Title: GpsB-FLAG interaction partners in Streptococcus pneumoniae: anti-FLAG pull-down versus untagged control

GpsB is an essential adaptor protein in Streptococcus pneumoniae that links cell division to the synthesis of the peptidoglycan cell wall. Cells carrying a FLAG-tagged copy of GpsB were grown in BHI broth, crosslinked with formaldehyde, lysed, and the tagged protein with whatever was bound to it was captured on anti-FLAG beads. The same procedure on an untagged wild-type strain shows which proteins stick to the beads regardless of GpsB, so proteins enriched over that control are candidate GpsB partners.

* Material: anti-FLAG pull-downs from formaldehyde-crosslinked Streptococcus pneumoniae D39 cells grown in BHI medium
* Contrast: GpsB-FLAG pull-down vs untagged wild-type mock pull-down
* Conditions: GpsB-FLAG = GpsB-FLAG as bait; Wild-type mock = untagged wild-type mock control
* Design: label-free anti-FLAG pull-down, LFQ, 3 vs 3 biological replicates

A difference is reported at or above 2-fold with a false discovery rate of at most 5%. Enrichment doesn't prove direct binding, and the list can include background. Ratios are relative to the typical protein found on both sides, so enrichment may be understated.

Of 599 proteins compared, 40 were enriched.

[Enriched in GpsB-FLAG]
{"gene": "gpsB", "protein_name": "Cell cycle protein GpsB", "factor": "1400-fold"}
{"gene": "pbp2a", "protein_name": "Penicillin-binding protein 2a", "factor": "250-fold"}
{"gene": "SPD_2050", "protein_name": "Cytoskeleton protein RodZ-like C-terminal domain-containing protein", "factor": "160-fold"}
{"gene": "SPD_0867", "protein_name": "O-methyltransferase", "factor": "130-fold"}
{"gene": "pgdA", "protein_name": "Peptidoglycan GlcNAc deacetylase", "factor": "130-fold"}
{"gene": "stkP", "protein_name": "Serine/threonine-protein kinase StkP", "factor": "110-fold"}
{"gene": "psr", "protein_name": "Psr protein", "factor": "80-fold"}
{"gene": "SPD_0186", "protein_name": "Competence-induced protein Ccs4", "factor": "66-fold"}
{"gene": "macP", "protein_name": "Penicillin-binding protein 2a activator MacP", "factor": "49-fold"}
{"gene": "dinG", "protein_name": "3-5 exonuclease DinG", "factor": "36-fold"}
{"gene": "SPD_1429", "protein_name": "LysM domain-containing protein", "factor": "35-fold"}
{"gene": "mltG", "protein_name": "Endolytic murein transglycosylase", "factor": "29-fold"}
{"gene": "mreC", "protein_name": "Cell shape-determining protein MreC", "factor": "20-fold"}
{"gene": "mapZ", "protein_name": "Mid-cell-anchored protein Z", "factor": "18-fold"}
{"gene": "SPD_0180", "protein_name": "UPF0297 protein SPD_0180", "factor": "12-fold"}
{"gene": "SPD_1380", "protein_name": "Cell shape-determining protein", "factor": "11-fold"}
{"gene": "penA", "protein_name": "Penicillin-binding protein 2B", "factor": "9.5-fold"}
{"gene": "divIVA", "protein_name": "Cell division protein DivIVA", "factor": "8.7-fold"}
{"gene": "pbp1B", "protein_name": "Penicillin-binding protein 1B", "factor": "4-fold"}
{"gene": "SPD_1621", "protein_name": "ABC transporter, ATP-binding/permease protein", "factor": "3.6-fold"}
{"gene": "ftsE", "protein_name": "Cell division ATP-binding protein FtsE", "factor": "3.5-fold"}
{"gene": "hprK", "protein_name": "HPr kinase/phosphorylase", "factor": "3.1-fold"}
{"gene": "SPD_1962", "protein_name": "PHB domain-containing protein", "factor": "3-fold"}
{"gene": "ezrA", "protein_name": "Septation ring formation regulator EzrA", "factor": "3-fold"}
{"gene": "SPD_1778", "protein_name": "Competence-induced protein Ccs50", "factor": "2.9-fold"}
{"gene": "kphB", "protein_name": "RNA-binding protein KhpB", "factor": "2.9-fold"}
{"gene": "lemA", "protein_name": "LemA protein", "factor": "2.8-fold"}
{"gene": "yidC", "protein_name": "Membrane protein insertase YidC", "factor": "2.7-fold"}
{"gene": "SPD_1662", "protein_name": "UPF0154 protein SPD_1662", "factor": "2.6-fold"}
{"gene": "rex", "protein_name": "Redox-sensing transcriptional repressor Rex", "factor": "2.6-fold"}
{"gene": "pbp1A", "protein_name": "Penicillin-binding protein 1A", "factor": "2.5-fold"}
{"gene": "SPD_1984", "protein_name": "Hypersensitive-induced reaction protein 4", "factor": "2.4-fold"}
{"gene": "pnp", "protein_name": "Polyribonucleotide nucleotidyltransferase", "factor": "2.2-fold"}
{"gene": "recN", "protein_name": "DNA repair protein RecN", "factor": "2.2-fold"}
{"gene": "srtA", "protein_name": "Sortase", "factor": "2.2-fold"}
{"gene": "capD", "protein_name": "Capsular polysaccharide biosynthesis protein", "factor": "2.1-fold"}

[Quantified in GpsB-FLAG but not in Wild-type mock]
{"symbol": "SPD_1374", "description": "DUF5590 domain-containing protein", "replicates_detected": "3/3"}
{"symbol": "SPD_0774", "description": "SpoE family protein", "replicates_detected": "3/3"}
{"symbol": "SPD_0706", "description": "Rod shape-determining protein RodA, putative", "replicates_detected": "3/3"}
{"symbol": "SPD_1230", "description": "Phosphate transport system permease protein PstA", "replicates_detected": "3/3"}

Besides the bait, the enriched proteins include much of the cell-wall elongation and division machinery: penicillin-binding proteins 2a, 2B and 1B, the PBP2a activator MacP, the kinase StkP, MapZ, DivIVA, EzrA, MreC and a RodZ-like protein. Because the cells were crosslinked before lysis, proteins that sit in the same complex without touching GpsB directly can also co-purify, so enrichment does not by itself show direct binding.